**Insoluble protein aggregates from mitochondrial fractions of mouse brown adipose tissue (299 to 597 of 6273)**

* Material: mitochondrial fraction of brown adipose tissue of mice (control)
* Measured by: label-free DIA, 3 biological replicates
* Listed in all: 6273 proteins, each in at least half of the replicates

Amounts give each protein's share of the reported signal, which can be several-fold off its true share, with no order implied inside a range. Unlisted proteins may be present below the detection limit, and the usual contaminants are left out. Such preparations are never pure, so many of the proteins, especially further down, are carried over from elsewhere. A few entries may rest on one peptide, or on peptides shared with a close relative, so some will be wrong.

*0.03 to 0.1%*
Acad11 (Acyl-CoA dehydrogenase family member 11): known location: peroxisome and mitochondrion; Acox1 (Peroxisomal acyl-coenzyme A oxidase 1): known location: peroxisome; Acsf2 (Medium-chain acyl-CoA ligase ACSF2, mitochondrial): known location: mitochondrion; Acta2 (Actin, aortic smooth muscle): known location: cytoplasm and cytoskeleton; Actn4 (Alpha-actinin-4): known location: nucleus and cytoplasm; Agk (Acylglycerol kinase, mitochondrial): known location: mitochondrion; Agpat2 (1-acyl-sn-glycerol-3-phosphate acyltransferase beta): known location: endoplasmic reticulum; Ak3 (GTP:AMP phosphotransferase AK3, mitochondrial): known location: mitochondrion; Akap1 (A-kinase anchor protein 1, mitochondrial): known location: mitochondrion and endoplasmic reticulum; Ank2 (Ankyrin-2): known location: cytoplasm and cytoskeleton; Anxa1 (Annexin A1): known location: nucleus and cytoplasm; Ap3b1 (AP-3 complex subunit beta-1): known location: cytoplasmic vesicle and clathrin-coated vesicle membrane; Apmap (Adipocyte plasma membrane-associated protein): known location: membrane; Apoa1 (Apolipoprotein A-I): known location: secreted; Apoh (Beta-2-glycoprotein 1): known location: secreted; Atp1b1 (Sodium/potassium-transporting ATPase subunit beta-1): known location: cell membrane and apical cell membrane; Atp1b3 (Sodium/potassium-transporting ATPase subunit beta-3): known location: apical cell membrane and basolateral cell membrane; Atp5mk (ATP synthase F(0) complex subunit k, mitochondrial): known location: mitochondrion; Atp5pf (ATP synthase peripheral stalk subunit F6, mitochondrial): known location: mitochondrion; Atp6v0d1 (V-type proton ATPase subunit d 1): known location: membrane and lysosome; Atp6v1a (V-type proton ATPase catalytic subunit A): known location: cytoplasm and cytosol; Bcl2l13 (Bcl-2-like protein 13): known location: mitochondrion; Calr (Calreticulin): known location: endoplasmic reticulum and cytoplasm; Canx (Calnexin): known location: endoplasmic reticulum and mitochondrion; Caprin1 (Caprin-1): known location: cytoplasm and cytoplasmic ribonucleoprotein granule; Capza1 (F-actin-capping protein subunit alpha).
Card19 (Caspase recruitment domain-containing protein 19): known location: endoplasmic reticulum and mitochondrion; Cdc42 (Cell division control protein 42 homolog): known location: cell membrane and midbody; Chchd6 (MICOS complex subunit Mic25): known location: mitochondrion; Chdh (Choline dehydrogenase, mitochondrial): known location: mitochondrion; Chp1 (Calcineurin B homologous protein 1): known location: nucleus and cytoplasm; Coa3 (Cytochrome c oxidase assembly factor 3 homolog, mitochondrial): known location: mitochondrion; Cox20 (Cytochrome c oxidase assembly protein COX20, mitochondrial): known location: mitochondrion; Cox7b (Cytochrome c oxidase subunit 7B, mitochondrial): known location: mitochondrion; Ctsd (Cathepsin D): known location: lysosome and melanosome; Cyb5a (Cytochrome b5): known location: endoplasmic reticulum and microsome membrane; Ddx5 (Probable ATP-dependent RNA helicase DDX5): known location: nucleus and nucleolus; Dhodh (Dihydroorotate dehydrogenase (quinone), mitochondrial): known location: mitochondrion; Dync1h1 (Cytoplasmic dynein 1 heavy chain 1): known location: cytoplasm and cytoskeleton; Dynll2 (Dynein light chain 2, cytoplasmic): known location: cytoplasm and cytoskeleton; Echdc1 (Ethylmalonyl-CoA decarboxylase): known location: cytoplasm and cytosol; Eci2 (Enoyl-CoA delta isomerase 2): known location: mitochondrion and peroxisome; Eef1d (Elongation factor 1-delta): known location: nucleus; Epb41 (Protein 4.1): known location: nucleus and cytoplasm; Epb41l2 (Band 4.1-like protein 2): known location: cytoplasm and cytoskeleton; Epb42 (Protein 4.2): known location: cell membrane and cytoplasm; Ephx2 (Bifunctional epoxide hydrolase 2): known location: cytoplasm and peroxisome; Erlin2 (Erlin-2): known location: endoplasmic reticulum; Fabp4 (Fatty acid-binding protein, adipocyte): known location: cytoplasm and nucleus; Fga (Fibrinogen alpha chain): known location: secreted; Gatd3 (Glutamine amidotransferase-like class 1 domain-containing protein 3, mitochondrial): known location: mitochondrion; Glul (Glutamine synthetase): known location: cytoplasm and cytosol.
Gm20390 (Nucleoside diphosphate kinase); Gna13 (Guanine nucleotide-binding protein subunit alpha-13): known location: membrane and melanosome; Gnai2 (Guanine nucleotide-binding protein G(i) subunit alpha-2): known location: cytoplasm and cytoskeleton; Gnas (Guanine nucleotide-binding protein G(s) subunit alpha isoforms short): known location: cell membrane; Gnb2 (Guanine nucleotide-binding protein G(I)/G(S)/G(T) subunit beta-2): known location: cytoplasm and perinuclear region; Gpam (Glycerol-3-phosphate acyltransferase 1, mitochondrial): known location: mitochondrion; Grpel1 (GrpE protein homolog 1, mitochondrial): known location: mitochondrion; H4c1 (Histone H4): known location: nucleus and chromosome; Hibadh (3-hydroxyisobutyrate dehydrogenase, mitochondrial): known location: mitochondrion; Hnrnpk (Heterogeneous nuclear ribonucleoprotein K); Hsdl2 (Hydroxysteroid dehydrogenase-like protein 2): known location: peroxisome and mitochondrion; Hsp90b1 (Endoplasmin): known location: endoplasmic reticulum and sarcoplasmic reticulum lumen; Iars2 (Isoleucine--tRNA ligase, mitochondrial): known location: mitochondrion; Isoc2a (Isochorismatase domain-containing protein 2A): known location: cytoplasm and nucleus; Itpr1 (Inositol 1,4,5-trisphosphate-gated calcium channel ITPR1): known location: endoplasmic reticulum and cytoplasmic vesicle; Lamp2 (Lysosome-associated membrane glycoprotein 2): known location: lysosome and endosome membrane; Lamtor2 (Ragulator complex protein LAMTOR2): known location: late endosome membrane and lysosome; Ldha (L-lactate dehydrogenase A chain): known location: cytoplasm; Lonp2 (Lon protease homolog 2, peroxisomal): known location: peroxisome; Lpin1 (Phosphatidate phosphatase); Mdh1 (Malate dehydrogenase, cytoplasmic): known location: cytoplasm and cytosol; Mettl7a1 (Methyltransferase-like 7A1); Micos13 (MICOS complex subunit MIC13): known location: mitochondrion; Miga2 (Mitoguardin 2): known location: mitochondrion; Mpc1 (Mitochondrial pyruvate carrier 1): known location: mitochondrion; Mri1 (Methylthioribose-1-phosphate isomerase): known location: cytoplasm and nucleus.
Mrpl15 (Large ribosomal subunit protein uL15m): known location: mitochondrion; Mrpl23 (Large ribosomal subunit protein uL23m): known location: mitochondrion; Mrpl4 (Large ribosomal subunit protein uL4m): known location: mitochondrion; Mrpl41 (Large ribosomal subunit protein mL41): known location: mitochondrion; Mrpl46 (Large ribosomal subunit protein mL46): known location: mitochondrion; Mrpl9 (Large ribosomal subunit protein bL9m): known location: mitochondrion; Mrps21 (Small ribosomal subunit protein bS21m): known location: mitochondrion; Mrps27 (Small ribosomal subunit protein mS27): known location: cytoplasm and mitochondrion; Mrps30 (Large ribosomal subunit protein mL65): known location: mitochondrion; Mrps33 (Small ribosomal subunit protein mS33): known location: mitochondrion; Mrps9 (Small ribosomal subunit protein uS9m): known location: mitochondrion; Mtco1 (Cytochrome c oxidase subunit 1): known location: mitochondrion; Mtfr1l (Mitochondrial fission regulator 1-like): known location: mitochondrion; Mvp (Major vault protein): known location: cytoplasm and nucleus; Myl6 (Myosin light polypeptide 6); Napa (Alpha-soluble NSF attachment protein): known location: cell membrane; Ndufaf2 (NADH dehydrogenase [ubiquinone] 1 alpha subcomplex assembly factor 2): known location: mitochondrion; Nipsnap2 (Glioblastoma amplified sequence); Ogn (Mimecan): known location: secreted and extracellular space; Pcbp1 (Poly(rC)-binding protein 1): known location: nucleus and cytoplasm; Pdcd6ip (Programmed cell death 6-interacting protein): known location: cytoplasm and cytosol; Pdk1 ([Pyruvate dehydrogenase (acetyl-transferring)] kinase isozyme 1, mitochondrial): known location: mitochondrion; Pgrmc1 (Membrane-associated progesterone receptor component 1): known location: microsome membrane and endoplasmic reticulum; Pgrmc2 (Membrane-associated progesterone receptor component 2): known location: membrane and nucleus; Phlda3 (Pleckstrin homology-like domain family A member 3): known location: cytoplasm and membrane; Phldb1 (Pleckstrin homology-like domain family B member 1).
Pon3 (Serum paraoxonase/lactonase 3): known location: secreted and extracellular space; Prdx2 (Peroxiredoxin-2): known location: cytoplasm; Prelp (Prolargin): known location: secreted and extracellular space; Ptcd3 (Small ribosomal subunit protein mS39): known location: mitochondrion; Ptgr3 (Prostaglandin reductase-3): known location: peroxisome; Ptrh2 (Peptidyl-tRNA hydrolase 2, mitochondrial): known location: mitochondrion; Rab10 (Ras-related protein Rab-10): known location: cytoplasmic vesicle membrane and Golgi; Rab11b (Ras-related protein Rab-11B): known location: recycling endosome membrane and cytoplasmic vesicle; Rab18 (Ras-related protein Rab-18): known location: endoplasmic reticulum and Golgi; Rab1a (Ras-related protein Rab-1A): known location: Golgi and endoplasmic reticulum; Rab5c (Ras-related protein Rab-5C): known location: cell membrane and early endosome membrane; Rac1 (Ras-related C3 botulinum toxin substrate 1): known location: cell membrane and melanosome; Rala (Ras-related protein Ral-A): known location: cell membrane and cleavage furrow; Rhoa (Transforming protein RhoA): known location: cell membrane and cytoplasm; Rhot2 (Mitochondrial Rho GTPase 2): known location: mitochondrion; Rmdn1 (Regulator of microtubule dynamics protein 1): known location: cytoplasm and cytoskeleton; Rpl10 (Large ribosomal subunit protein uL16): known location: cytoplasm; Rpl11 (Large ribosomal subunit protein uL5): known location: nucleus and nucleolus; Rpl13 (Large ribosomal subunit protein eL13): known location: cytoplasm; Rpl3 (Large ribosomal subunit protein uL3): known location: nucleus and nucleolus; Rpl30 (Large ribosomal subunit protein eL30): known location: cytoplasm; Rpl6 (Large ribosomal subunit protein eL6): known location: cytoplasm and cytosol; Rplp1 (Large ribosomal subunit protein P1); Rplp2 (Large ribosomal subunit protein P2); Rps11 (Small ribosomal subunit protein uS17): known location: cytoplasm and nucleus; Rps13 (Small ribosomal subunit protein uS15): known location: cytoplasm and nucleus.
Rps16 (Small ribosomal subunit protein uS9): known location: cytoplasm and nucleus; Rps19 (Small ribosomal subunit protein eS19): known location: cytoplasm and nucleus; Rps2 (Small ribosomal subunit protein uS5): known location: cytoplasm and nucleus; Rps25 (Small ribosomal subunit protein eS25): known location: cytoplasm; Rps27l (Small ribosomal subunit protein eS27-like); Rps3 (Small ribosomal subunit protein uS3): known location: cytoplasm and nucleus; Rps3a (Small ribosomal subunit protein eS1): known location: cytoplasm and nucleus; Rps5 (Small ribosomal subunit protein uS7): known location: cytoplasm and nucleus; Rps8 (Small ribosomal subunit protein eS8): known location: cytoplasm and membrane; Rps9 (Small ribosomal subunit protein uS4): known location: cytoplasm and nucleus; Sacm1l (Phosphatidylinositol-3-phosphatase SAC1): known location: endoplasmic reticulum and Golgi; Slc16a1 (Monocarboxylate transporter 1): known location: cell membrane and basolateral cell membrane; Slc25a19 (Mitochondrial thiamine pyrophosphate carrier): known location: mitochondrion; Slc25a22 (Mitochondrial glutamate carrier 1): known location: mitochondrion; Slc27a1 (Long-chain fatty acid transport protein 1): known location: cell membrane and mitochondrion; Slc2a4 (Solute carrier family 2, facilitated glucose transporter member 4): known location: cell membrane and endomembrane system; Smim26 (Gene model 561, (NCBI)); Srrm2 (Serine/arginine repetitive matrix protein 2): known location: nucleus; Srsf11 (Serine and arginine-rich-splicing factor 11); Stim1 (Stromal interaction molecule 1): known location: cell membrane and endoplasmic reticulum; Tecr (Very-long-chain enoyl-CoA reductase): known location: endoplasmic reticulum; Tgm2 (Protein-glutamine gamma-glutamyltransferase 2): known location: cytoplasm and cytosol; Thrsp (Thyroid hormone-inducible hepatic protein): known location: nucleus and cytoplasm; Timm17b (Mitochondrial import inner membrane translocase subunit Tim17-B): known location: mitochondrion; Timm9 (Mitochondrial import inner membrane translocase subunit Tim9): known location: mitochondrion; Tln1 (Talin-1): known location: cell projection and ruffle membrane.
Tmem126a (Transmembrane protein 126A): known location: mitochondrion; Tmem143 (Transmembrane protein 143): known location: membrane; Tomm40 (Mitochondrial import receptor subunit TOM40 homolog): known location: mitochondrion; Tomm70 (Mitochondrial import receptor subunit TOM70): known location: mitochondrion; Tubal3 (Tubulin alpha chain-like 3): known location: cytoplasm and cytoskeleton; Tubb3 (Tubulin beta-3 chain): known location: cytoplasm and cytoskeleton; Ucp3 (Putative mitochondrial transporter UCP3): known location: mitochondrion; Uqcrh (Cytochrome b-c1 complex subunit 6, mitochondrial): known location: mitochondrion; Vapb (Vesicle-associated membrane protein-associated protein B): known location: endoplasmic reticulum; Vps13c (Intermembrane lipid transfer protein VPS13C): known location: mitochondrion and lipid droplet; Vwa5a (von Willebrand factor A domain-containing protein 5A); Ywhag (14-3-3 protein gamma): known location: cytoplasm and cytosol.

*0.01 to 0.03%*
9530053A07Rik (RIKEN cDNA 9530053A07 gene); Abcd2 (ATP-binding cassette sub-family D member 2): known location: peroxisome; Acaa1a (3-ketoacyl-CoA thiolase A, peroxisomal): known location: peroxisome; Acad8 (Isobutyryl-CoA dehydrogenase, mitochondrial): known location: mitochondrion; Acbd5 (Acyl-CoA-binding domain-containing protein 5); Acot1 (Acyl-coenzyme A thioesterase 1): known location: cytoplasm and cytosol; Acot13 (Acyl-coenzyme A thioesterase 13): known location: cytoplasm and cytosol; Afg1l (AFG1-like ATPase): known location: mitochondrion; Aifm2 (Ferroptosis suppressor protein 1): known location: lipid droplet and cell membrane; Aldh4a1 (Delta-1-pyrroline-5-carboxylate dehydrogenase, mitochondrial): known location: mitochondrion; Aldoa (Fructose-bisphosphate aldolase A): known location: cytoplasm and myofibril; Anxa7 (Annexin A7); Ap2a2 (AP-2 complex subunit alpha-2): known location: cell membrane and membrane; Apoa2 (Apolipoprotein A-II): known location: secreted; Armc1 (Armadillo repeat-containing protein 1): known location: cytoplasm and mitochondrion; Atp1a1 (Sodium/potassium-transporting ATPase subunit alpha-1): known location: cell membrane and basolateral cell membrane; Atp2a2 (Sarcoplasmic/endoplasmic reticulum calcium ATPase 2): known location: endoplasmic reticulum and sarcoplasmic reticulum membrane; Atp6v0a1 (V-type proton ATPase subunit a); Atp6v1g1 (V-type proton ATPase subunit G 1): known location: apical cell membrane; Bphl (Serine hydrolase BPHL): known location: mitochondrion; Bsg (Basigin): known location: cell membrane and photoreceptor inner segment; Bzw2 (eIF5-mimic protein 1): known location: cytoplasm.
C1qbp (Complement component 1 Q subcomponent-binding protein, mitochondrial); Ca3 (Carbonic anhydrase 3): known location: cytoplasm; Cand1 (Cullin-associated NEDD8-dissociated protein 1): known location: cytoplasm and nucleus; Cavin2 (Caveolae-associated protein 2): known location: cytoplasm and cytosol; Cept1 (Choline/ethanolaminephosphotransferase 1): known location: endoplasmic reticulum and nucleus; Ces1f (Carboxylesterase 1F): known location: lipid droplet and cytoplasm; Cisd2 (CDGSH iron-sulfur domain-containing protein 2): known location: endoplasmic reticulum and mitochondrion; Clptm1 (Putative lipid scramblase CLPTM1): known location: membrane; Clpx (ATP-dependent clpX-like chaperone, mitochondrial): known location: mitochondrion; Coq3 (Ubiquinone biosynthesis O-methyltransferase, mitochondrial): known location: mitochondrion; Coq9 (Ubiquinone biosynthesis protein COQ9, mitochondrial): known location: mitochondrion; Cry2 (Cryptochrome-2): known location: cytoplasm and nucleus; Cspg4 (Chondroitin sulfate proteoglycan 4): known location: cell membrane and apical cell membrane; Dap3 (Small ribosomal subunit protein mS29): known location: mitochondrion; Dgat1 (Diacylglycerol O-acyltransferase 1): known location: endoplasmic reticulum; Dhrs7 (Dehydrogenase/reductase SDR family member 7): known location: endoplasmic reticulum; Eef2 (Elongation factor 2): known location: cytoplasm and nucleus; Ehd3 (EH domain-containing protein 3): known location: recycling endosome membrane and cell membrane; Ehd4 (EH domain-containing protein 4): known location: early endosome membrane and recycling endosome membrane; Emc4 (ER membrane protein complex subunit 4): known location: endoplasmic reticulum; Esyt1 (Extended synaptotagmin-1): known location: endoplasmic reticulum and cell membrane; Fam162a (Protein FAM162A): known location: mitochondrion.
Fau (Ubiquitin-like FUBI-ribosomal protein eS30 fusion protein): known location: nucleus and cytoplasm; Fbn1 (Fibrillin-1): known location: secreted and extracellular space; Fis1 (Mitochondrial fission 1 protein): known location: mitochondrion and peroxisome; Flna (Filamin-A): known location: cytoplasm and cell cortex; Fmo1 (Flavin-containing monooxygenase 1): known location: endoplasmic reticulum; G6pdx (Glucose-6-phosphate 1-dehydrogenase X): known location: cytoplasm and cytosol; Gdi2 (Rab GDP dissociation inhibitor beta): known location: cytoplasm and membrane; Gm5478 (Predicted pseudogene 5478); Gnaq (Guanine nucleotide-binding protein G(q) subunit alpha): known location: cell membrane and Golgi; Grn (Progranulin): known location: secreted and lysosome; Gsn (Gelsolin): known location: cytoplasm and cytoskeleton; H2-K1 (H-2 class I histocompatibility antigen, K-B alpha chain): known location: membrane; H2ac20/Hist2h2aa1 (Histone H2A type 2-C): known location: nucleus and chromosome; H2bc7/H2bc3/H2bc12/… (Histone H2B type 1-F/J/L): known location: nucleus and chromosome; Hba-a1 (Alpha globin 1); Hccs (Holocytochrome c-type synthase): known location: mitochondrion and membrane; Hnrnpm (Heterogeneous nuclear ribonucleoprotein M): known location: nucleus; Hsp90ab1 (Heat shock protein HSP 90-beta): known location: cytoplasm and melanosome; Ice1 (Little elongation complex subunit 1): known location: nucleus and cajal body; Idh1 (Isocitrate dehydrogenase [NADP] cytoplasmic): known location: cytoplasm and cytosol; Itpr2 (Inositol 1,4,5-trisphosphate-gated calcium channel ITPR2): known location: endoplasmic reticulum and cytoplasmic vesicle; Kgd4 (Alpha-ketoglutarate dehydrogenase component 4): known location: mitochondrion.
Lamtor4 (Ragulator complex protein LAMTOR4): known location: lysosome; Lgals1 (Galectin-1): known location: secreted and extracellular space; Mecr (Enoyl-[acyl-carrier-protein] reductase, mitochondrial): known location: mitochondrion; Micos10 (MICOS complex subunit Mic10): known location: mitochondrion; Mrc1 (Macrophage mannose receptor 1): known location: endosome membrane and cell membrane; Mrpl1 (Large ribosomal subunit protein uL1m): known location: mitochondrion; Mrpl16 (Large ribosomal subunit protein uL16m): known location: mitochondrion; Mrpl17 (Large ribosomal subunit protein bL17m): known location: mitochondrion; Mrpl37 (Large ribosomal subunit protein mL37): known location: mitochondrion; Mrpl47 (Large ribosomal subunit protein uL29m): known location: mitochondrion; Mrpl49 (Large ribosomal subunit protein mL49): known location: mitochondrion; Mrps5 (Small ribosomal subunit protein uS5m): known location: mitochondrion; Mtch1 (Mitochondrial carrier homolog 1): known location: mitochondrion; Mtnd1 (NADH-ubiquinone oxidoreductase chain 1): known location: mitochondrion; Mtnd4 (NADH-ubiquinone oxidoreductase chain 4): known location: mitochondrion; Myo6 (Unconventional myosin-6); Nfu1 (NFU1 iron-sulfur cluster scaffold homolog, mitochondrial): known location: mitochondrion and cytoplasm; Nudt7 (Peroxisomal coenzyme A diphosphatase NUDT7): known location: peroxisome; Ociad1 (OCIA domain-containing protein 1): known location: endosome; P4hb (Protein disulfide-isomerase): known location: endoplasmic reticulum and melanosome; Pcbp2 (Poly(rC)-binding protein 2): known location: nucleus and cytoplasm; Pdk2 ([Pyruvate dehydrogenase (acetyl-transferring)] kinase isozyme 2, mitochondrial): known location: mitochondrion.
Pex14 (Peroxisomal membrane protein PEX14): known location: peroxisome; Pisd (Phosphatidylserine decarboxylase proenzyme, mitochondrial): known location: mitochondrion and cytoplasm; Pnpla2 (Patatin-like phospholipase domain-containing protein 2): known location: lipid droplet and cell membrane; Ppib (Peptidyl-prolyl cis-trans isomerase B): known location: endoplasmic reticulum and melanosome; Ppp2ca (Serine/threonine-protein phosphatase 2A catalytic subunit alpha isoform): known location: cytoplasm and nucleus; Ppp2r1a (Serine/threonine-protein phosphatase 2A 65 kDa regulatory subunit A alpha isoform): known location: cytoplasm and nucleus; Prkar2b (cAMP-dependent protein kinase type II-beta regulatory subunit): known location: cytoplasm and cell membrane; Psme1 (Proteasome activator complex subunit 1); Pygl (Glycogen phosphorylase, liver form): known location: cytoplasm and cytosol; Rab14 (Ras-related protein Rab-14): known location: recycling endosome and early endosome membrane; Rab2b (Ras-related protein Rab-2B): known location: cell membrane and endoplasmic reticulum; Rab5b (Ras-related protein Rab-5B): known location: cell membrane and early endosome membrane; Rap1a (Ras-related protein Rap-1A): known location: cell membrane and cell junction; Rhot1 (Mitochondrial Rho GTPase 1): known location: mitochondrion; Rpl22 (Large ribosomal subunit protein eL22): known location: cytoplasm; Rpl23 (Large ribosomal subunit protein uL14): known location: cytoplasm; Rpl27 (Large ribosomal subunit protein eL27): known location: cytoplasm and cytosol; Rpl5 (Large ribosomal subunit protein uL18): known location: cytoplasm and nucleus; Rpl7a (Large ribosomal subunit protein eL8): known location: cytoplasm; Rps23 (Small ribosomal subunit protein uS12): known location: cytoplasm and cytosol; Rps29 (Small ribosomal subunit protein uS14): known location: cytoplasm and cytosol; Rps4x (Small ribosomal subunit protein eS4): known location: cytoplasm and nucleus.
Rps7 (Small ribosomal subunit protein eS7): known location: cytoplasm and cytoskeleton; S100a11 (Protein S100-A11): known location: cytoplasm and nucleus; Scfd1 (Sec1 family domain-containing protein 1): known location: cytoplasm and endoplasmic reticulum; Septin7 (Septin); Septin9 (Septin-9): known location: cytoplasm and cytoskeleton; Sfxn5 (Sideroflexin-5): known location: mitochondrion; Sh3kbp1 (SH3 domain-containing kinase-binding protein 1): known location: cytoplasm and cytoskeleton; Spg7 (Mitochondrial inner membrane m-AAA protease component paraplegin): known location: mitochondrion; Sqor (Sulfide:quinone oxidoreductase, mitochondrial): known location: mitochondrion; Stom (Stomatin): known location: cell membrane and cytoplasm; Suclg2 (Succinate--CoA ligase [GDP-forming] subunit beta, mitochondrial): known location: mitochondrion; Timm23 (Mitochondrial import inner membrane translocase subunit Tim23); Timmdc1 (Complex I assembly factor TIMMDC1, mitochondrial): known location: mitochondrion; Tmed10 (Transmembrane emp24 domain-containing protein 10): known location: endoplasmic reticulum and Golgi; Tmed4 (Transmembrane emp24 domain-containing protein 4): known location: endoplasmic reticulum; Tmed5 (Transmembrane emp24 domain-containing protein 5): known location: endoplasmic reticulum and Golgi; Tmem43 (Transmembrane protein 43): known location: endoplasmic reticulum and nucleus; Tmem79 (Transmembrane protein 79): known location: lysosome and Golgi; Tmx2 (Thioredoxin-related transmembrane protein 2): known location: endoplasmic reticulum and mitochondrion; U2af2 (Splicing factor U2AF 65 kDa subunit): known location: nucleus; Ywhae (14-3-3 protein epsilon): known location: nucleus and cytoplasm.